# Xenopus laevis ahsa1.S (AHA1, activator of heat shock 90kDa protein ATPase homolog 1 S homeolog)

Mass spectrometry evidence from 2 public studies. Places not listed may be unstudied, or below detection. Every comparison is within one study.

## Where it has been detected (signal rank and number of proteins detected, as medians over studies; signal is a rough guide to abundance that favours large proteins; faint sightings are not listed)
  oocytes: no. 2700 of 5100 (1 study)

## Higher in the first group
  dexamethasone (24 h) vs not induced, in Xenopus laevis A6-MCI kidney epithelial cells (inducible Multicilin): 1.8-fold (n=3)
  dexamethasone (48 h) vs not induced, in Xenopus laevis A6-MCI kidney epithelial cells (inducible Multicilin): 2.3-fold (n=3)
  dexamethasone (72 h) vs not induced, in Xenopus laevis A6-MCI kidney epithelial cells (inducible Multicilin): 1.8-fold (n=3)